BCL2L13, BCL2 like 13, Equus caballus

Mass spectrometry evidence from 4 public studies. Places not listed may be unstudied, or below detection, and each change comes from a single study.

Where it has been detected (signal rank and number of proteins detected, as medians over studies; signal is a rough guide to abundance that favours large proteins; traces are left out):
* right atrium — rank 460 of 4800 (1 study)
* right ventricle — rank 460 of 4600 (1 study)
* left ventricle — rank 500 of 4500 (1 study)
* left atrium — rank 1300 of 3800 (2 studies, 490 to 2100)
* superficial digital flexor tendon — rank 1700 of 4600 (1 study)
* common digital extensor tendon — rank 1600 of 3800 (1 study)
* deep digital flexor tendon — rank 1900 of 3900 (1 study)
* myofibroblasts — rank 1800 of 3200 (1 study)